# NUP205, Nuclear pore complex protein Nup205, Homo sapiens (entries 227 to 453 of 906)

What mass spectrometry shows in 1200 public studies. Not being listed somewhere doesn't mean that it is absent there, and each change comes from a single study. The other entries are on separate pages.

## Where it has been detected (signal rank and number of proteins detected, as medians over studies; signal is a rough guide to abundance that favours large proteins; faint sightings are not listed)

  NB4 cells	#860 of 4900 (2 studies, 570 to 1100)
  HEL92.1.7 cells	#930 of 5800 (1 study)
  memory T cells	#910 of 5500 (1 study)
  PC-3 cells	#930 of 5800 (10 studies, middle half 470 to 1500)
  SIG-M5 cells	#940 of 5800 (1 study)
  WaGa cells (Homo sapiens with Merkel cell polyomavirus)	#800 of 4200 (1 study)
  ARPE-19 cells	#1000 of 6600 (2 studies, 560 to 1400)
  SiHa cells (Homo sapiens with Human papillomavirus type 16)	#780 of 3900 (1 study)
  pericytes	#1000 of 6500 (1 study)
  HepAD38 cells	#820 of 4400 (1 study)
  THP-1 cells (Homo sapiens with Semliki Forest virus)	#880 of 4900 (1 study)
  ovarian tumor	#1100 of 7300 (3 studies, 610 to 1200)
  A549 cells	#990 of 6300 (28 studies, middle half 780 to 1500)
  neural stem cells	#1200 of 8400 (2 studies, 980 to 1300)
  bone marrow mesenchymal stem cells	#940 of 5500 (2 studies, 500 to 1400)
  intestinal epithelial cell monolayers	#940 of 5500 (1 study)
  Calu-3 cells	#1100 of 7400 (2 studies, 380 to 1800)
  Calu-3 cells (Homo sapiens with Severe acute respiratory syndrome coronavirus 2)	#1100 of 7400 (4 studies, 400 to 1800)
  pancreatic cancer cells	#1000 of 6300 (3 studies, 360 to 1400)
  SET-2 cells	#980 of 5900 (1 study)
  HEK293T cells (Homo sapiens with Severe acute respiratory syndrome coronavirus 2)	#920 of 5200 (1 study)
  BT-549 cells	#980 of 5900 (4 studies, 780 to 1700)
  pancreatic neuroendocrine neoplasm	#1100 of 7000 (1 study)
  LNCaP cells	#900 of 5000 (8 studies, middle half 460 to 1100)
  skin tumor	#1000 of 6500 (1 study)
  pancreatic stellate cells	#840 of 4200 (1 study)
  KM12L4a cells	#970 of 5600 (1 study)
  HAP1 cells	#1100 of 7000 (12 studies, middle half 480 to 1300)
  Caco-2 cells (Homo sapiens with Severe acute respiratory syndrome coronavirus 2)	#920 of 5100 (4 studies, 520 to 2000)
  MKL-1 cells (Homo sapiens with Merkel cell polyomavirus)	#810 of 3900 (1 study)
  DKFZ-BT40 cells	#970 of 5600 (1 study)
  KG-1a cells	#1000 of 6000 (1 study)
  U937 cells	#950 of 5400 (6 studies, 260 to 1800)
  bone marrow stromal stem cells	#790 of 3700 (1 study)
  HPAC cells	#850 of 4300 (2 studies, 470 to 1200)
  medulloblastoma	#1100 of 7700 (2 studies, 950 to 1300)
  enteroids	#1000 of 6300 (1 study)
  differentiated neural progenitor cells	#1000 of 5900 (1 study)
  midbrain organoids	#1000 of 6300 (1 study)
  HK-2 cells	#890 of 4600 (2 studies, 85 to 1700)
  KM12SM cells	#1100 of 6700 (1 study)
  OV81.2 cells	#1100 of 7200 (1 study)
  MRC-5 cells	#910 of 4700 (2 studies, 870 to 940)
  OECM-1 cells	#1100 of 6700 (1 study)
  HEK293 cells	#1000 of 5900 (49 studies, middle half 730 to 1400)
  T24 cells	#1000 of 5700 (3 studies, 260 to 1700)
  hTERT RPE-1 cells	#1100 of 7100 (3 studies, 360 to 2200)
  OCI-AML2 cells	#970 of 5200 (2 studies, 940 to 1000)
  Caco-2 cells	#970 of 5200 (5 studies, 520 to 1100)
  HCT116 cells	#980 of 5300 (33 studies, middle half 850 to 1300)
  SH-SY5Y cells	#1100 of 7100 (15 studies, middle half 470 to 1300)
  naive T cells	#1000 of 5400 (1 study)
  ECRF24 cells	#780 of 3300 (1 study)
  HFF-1 cells (Homo sapiens with Human betaherpesvirus 5)	#970 of 5100 (1 study)
  SUM159PT cells	#1000 of 5600 (5 studies, 200 to 1900)
  NCI-H23 cells	#1000 of 5400 (2 studies, 820 to 1200)
  HFFF2 cells	#1100 of 6700 (1 study)
  lymphoma cell lines	#1300 of 9100 (1 study)
  CD4+ T cells	#1200 of 7700 (3 studies, 440 to 1400)
  hepatic progenitor cells	#800 of 3400 (1 study)
  dermal microvascular endothelial cells	#1100 of 6700 (2 studies, 580 to 1700)
  ABC-1 cells	#800 of 3300 (1 study)
  astrocytes (Homo sapiens with Human immunodeficiency virus 1 with Severe acute respiratory syndrome coronavirus 2)	#1000 of 5600 (1 study)
  Ewing sarcoma cells	#1200 of 7300 (1 study)
  cerebral organoids	#1100 of 6100 (7 studies, 400 to 3000)
  RERF-LC-KJ cells	#800 of 3300 (1 study)
  pancreatic duct-like organoids	#1000 of 5200 (2 studies, 970 to 1100)
  EA.hy926 cells	#1300 of 7900 (2 studies, 810 to 1700)
  BxPC-3 cells	#820 of 3300 (3 studies, 820 to 1400)
  gingival fibroblasts (Homo sapiens with Human alphaherpesvirus 1)	#1000 of 5200 (1 study)
  transplanted colon organoids	#980 of 4700 (1 study)
  OVCAR-3 cells	#1300 of 8700 (2 studies, 1100 to 1600)
  ACH-3P cells	#730 of 2600 (1 study)
  H4 neuroglioma cells	#840 of 3500 (1 study)
  PEO1 cells	#1100 of 6300 (1 study)
  trophoblast stem cells	#1000 of 5200 (2 studies, 570 to 1500)
  U251 cells	#1100 of 5400 (3 studies, 690 to 1300)
  induced neurons	#1100 of 5900 (5 studies, 810 to 1700)
  H1792 cells	#790 of 2900 (1 study)
  brain endothelial cells	#1300 of 8500 (1 study)
  UPMM3 cells	#840 of 3200 (1 study)
  HEK293 Flp-In cells	#1400 of 8400 (1 study)
  MIA PaCa-2 cells	#1100 of 5200 (11 studies, middle half 490 to 1300)
  RPE1 cells	#910 of 3800 (4 studies, 82 to 1800)
  monocytes	#750 of 2600 (2 studies, 190 to 1300)
  SW1463 cells	#1400 of 8600 (1 study)
  Patu-T cells	#780 of 2800 (1 study)
  astrocytes (Homo sapiens with Severe acute respiratory syndrome coronavirus 2)	#1100 of 5600 (1 study)
  H9 embryonic stem cells	#1000 of 4600 (1 study)
  A375 cells	#1200 of 6000 (13 studies, middle half 800 to 1700)
  HFFF-TERT fibroblasts (Homo sapiens with Human betaherpesvirus 5)	#1200 of 7000 (2 studies, 1100 to 1400)
  cancer-associated fibroblasts	#1200 of 6700 (2 studies, 560 to 1900)
  PeTa cells	#910 of 3700 (1 study)
  IGROV1 cells	#1100 of 5200 (1 study)
  medulloblastoma tumor	#1400 of 8300 (1 study)
  DU145 cells	#1200 of 6200 (2 studies, 920 to 1500)
  NCI-H1975 cells	#1100 of 5500 (2 studies, 880 to 1400)
  NT2-D1 cells	#1100 of 4800 (1 study)
  A1847 cells	#1000 of 4400 (1 study)
  VCaP cells	#1200 of 6300 (2 studies, 860 to 1600)
  brain microvascular endothelial cells	#1100 of 4900 (5 studies, 790 to 1400)
  peripheral blood leukocytes	#990 of 4100 (1 study)
  SK-MEL-2 cells	#1300 of 6600 (1 study)
  glioblastoma cells	#1200 of 6400 (5 studies, 590 to 2200)
  ES-2 cells	#1100 of 4800 (1 study)
  MO3.13 cells	#770 of 2400 (2 studies, 700 to 840)
  MOLT-16 cells	#910 of 3400 (1 study)
  UPMM2 cells	#860 of 3000 (1 study)
  patient-derived tumoroids	#1300 of 6600 (1 study)
  H441 cells	#1400 of 7600 (3 studies, 1200 to 1800)
  hepatic stellate cells	#1300 of 6400 (1 study)
  glioblastoma stem cells	#850 of 2900 (2 studies, 560 to 1100)
  N/TERT keratinocytes	#1100 of 4700 (1 study)
  CCRF-CEM cells	#960 of 3600 (1 study)
  Huh7 cells (Homo sapiens with Severe acute respiratory syndrome coronavirus 2)	#1200 of 5900 (2 studies, 340 to 2100)
  hCMEC/D3 cells	#1200 of 5500 (2 studies, 1100 to 1300)
  THP-1 cells	#1100 of 4600 (18 studies, middle half 600 to 1500)
  HUVEC	#1300 of 6500 (5 studies, 800 to 1800)
  CHME3 cells	#980 of 3800 (1 study)
  placental villi	#910 of 3200 (1 study)
  MV4-11 cells	#1300 of 6300 (6 studies, 770 to 2200)
  HLE-B3 cells	#1100 of 4600 (1 study)
  22Rv1 cells	#1200 of 5200 (7 studies, 390 to 1700)
  retinal pigment epithelium	#1400 of 7100 (1 study)
  A2780 cells	#1400 of 7300 (3 studies, 1200 to 1700)
  iPSC-derived cardiomyocytes	#1300 of 6100 (6 studies, 940 to 3000)
  neural progenitor cells	#1300 of 6500 (4 studies, 480 to 1800)
  placental villi (Homo sapiens with Zika virus)	#920 of 3200 (1 study)
  B cells	#880 of 2900 (3 studies, 140 to 1000)
  MOLM-13 cells	#1100 of 4800 (4 studies, 720 to 1700)
  blood neutrophils	#1000 of 3900 (8 studies, middle half 620 to 1300)
  SUP-T1 cells	#910 of 3100 (1 study)
  KM12C cells	#1300 of 6800 (1 study)
  H292 cells	#670 of 1700 (1 study)
  triple-negative breast cancer cells	#780 of 2300 (1 study)
  kidney endothelial cells	#1500 of 8500 (1 study)
  cortical organoids	#1100 of 4900 (4 studies, 360 to 1600)
  PL45 cells	#820 of 2500 (1 study)
  BLM cells	#1400 of 7700 (1 study)
  Merkel cell carcinoma xenograft tumor (Homo sapiens with Mus musculus)	#1700 of 11000 (1 study)
  HUVEC-CS cells	#1300 of 5900 (1 study)
  MFM223 and MDA-MB-231 cells	#1400 of 6900 (1 study)
  pluripotent stem cells	#1200 of 5600 (1 study)
  OCI-AML3 cells	#1100 of 4300 (3 studies, 780 to 1500)
  liver spheroids	#1300 of 5900 (1 study)
  HBEC3-KT cells	#1100 of 4600 (1 study)
  LOUCY cells	#1000 of 3600 (1 study)
  P12-ICHIKAWA cells	#970 of 3300 (1 study)
  Jurkat cells	#1300 of 6200 (17 studies, middle half 910 to 1700)
  Tig120 fibroblasts	#990 of 3500 (1 study)
  lung endothelial cells	#1600 of 8500 (1 study)
  SK-N-BE(2) cells	#1400 of 6600 (2 studies, 630 to 2100)
  HMy2.C1R cells	#1500 of 7700 (1 study)
  QH cells	#1000 of 3500 (1 study)
  cardiac endothelial cells	#1600 of 8400 (1 study)
  prostate cancer organoids	#1400 of 7100 (1 study)
  MDA-MB-231 cells	#1100 of 4300 (38 studies, middle half 630 to 1600)
  U-87 MG cells	#1200 of 5200 (4 studies, 380 to 1900)
  MCF10A cells	#1300 of 5600 (9 studies, middle half 1000 to 1400)
  astrocytes	#1100 of 4000 (3 studies, 1100 to 2000)
  HFE cells	#700 of 1700 (1 study)
  cytotrophoblast progenitor cells	#930 of 2900 (1 study)
  LUHMES cells	#1200 of 4700 (2 studies)
  iPSC-derived endothelial cells	#1400 of 6700 (1 study)
  BE(2)-C cells	#1300 of 5400 (2 studies)
  HT-29 cells	#1400 of 6800 (5 studies, 800 to 2800)
  AC16 cells	#1400 of 6500 (2 studies, 1300 to 1500)
  LP-1 cells	#1600 of 8100 (1 study)
  aortic endothelial cells	#1400 of 6100 (2 studies, 1200 to 1500)
  iPSC-derived cardioids	#1200 of 4600 (1 study)
  OPM-2 cells	#1600 of 8100 (1 study)
  Flp-In 293 cells	#1500 of 7700 (1 study)
  kidney organoids	#1100 of 4200 (1 study)
  PEER cells	#1000 of 3400 (1 study)
  SEM cells	#1600 of 8100 (1 study)
  soleus muscle	#1300 of 5800 (1 study)
  SK-MEL-147 cells	#1600 of 8000 (1 study)
  kidney cortex	#1400 of 6200 (1 study)
  SCC61 cells	#1000 of 3300 (1 study)
  NLF cells	#1100 of 3600 (1 study)
  NT2 cells	#1400 of 6100 (2 studies, 1300 to 1500)
  2102Ep cells	#1000 of 3200 (1 study)
  blood outgrowth endothelial cells	#1600 of 8300 (1 study)
  C-33 A cells	#660 of 1400 (1 study)
  OVSAHO cells	#1300 of 5000 (1 study)
  SKOV3-IP1 cells	#1400 of 6300 (1 study)
  KURAMOCHI cells	#1300 of 5100 (1 study)
  92-1 cells	#980 of 2900 (1 study)
  colon organoids	#1000 of 3300 (3 studies, 410 to 1200)
  BJ-5ta cells	#1500 of 6400 (1 study)
  iPSC-derived microglia	#1500 of 6500 (3 studies, 920 to 1900)
  ovarian carcinoma	#1200 of 4400 (1 study)
  1411H cells	#830 of 2100 (1 study)
  QBI-293 cells	#1500 of 7000 (1 study)
  SW48 cells	#1100 of 3400 (1 study)
  NCI-H838 cells	#1000 of 3100 (1 study)
  activated CD4+ T cells	#1100 of 3400 (1 study)
  liver endothelial cells	#1700 of 8400 (1 study)
  OKF6/TERT1 cells	#1200 of 4100 (1 study)
  HD-MB03 cells	#1200 of 4300 (2 studies, 1000 to 1400)
  KM12 cells	#1400 of 5500 (2 studies, 1300 to 1400)
  LS174T cells	#1300 of 4700 (2 studies, 1100 to 1500)
  PANC-1 cells	#1400 of 5900 (7 studies, 430 to 2500)
  HT-1080 cells	#1300 of 5000 (5 studies, 350 to 1600)
  pericytes (Homo sapiens with Human immunodeficiency virus 1 with Severe acute respiratory syndrome coronavirus 2)	#1500 of 6500 (1 study)
  cardiac fibroblasts	#930 of 2400 (1 study)
  BT-474 cells	#1400 of 5800 (4 studies, 250 to 2100)
  podocytes	#1000 of 2900 (1 study)
  induced hepatocytes	#1400 of 5900 (1 study)
  pancreatic stroma	#1400 of 5300 (1 study)
  thymus	#1100 of 3100 (1 study)
  mammary xenograft tumor (Homo sapiens with Mus musculus)	#1700 of 8100 (1 study)
  MNT-1 cells	#1400 of 5800 (2 studies, 840 to 2100)
  kidney tubulointerstitium	#1600 of 6800 (1 study)
  HepG2 cells	#1500 of 5800 (21 studies, middle half 980 to 1900)
  epidermis of skin equivalent	#1200 of 3700 (1 study)
  MKN cells	#900 of 2200 (1 study)
  foreskin fibroblasts	#1400 of 5100 (2 studies, 900 to 1800)
  KARPAS-45 cells	#1100 of 3400 (1 study)
  HPB-ALL cells	#1100 of 3200 (1 study)
  WPMY-1 cells	#1100 of 3100 (1 study)
  HSB-2 cells	#1100 of 3300 (1 study)
  bronchial epithelial cells (Homo sapiens with Severe acute respiratory syndrome coronavirus 2)	#1400 of 5400 (1 study)
  pancreatic tumor	#1800 of 8200 (2 studies, 1200 to 2300)
  bronchial epithelial cells (Homo sapiens with Severe acute respiratory syndrome-related coronavirus)	#1400 of 5400 (1 study)
  ALL-SIL cells	#1100 of 3300 (1 study)
  cholangiocytes	#1700 of 7500 (1 study)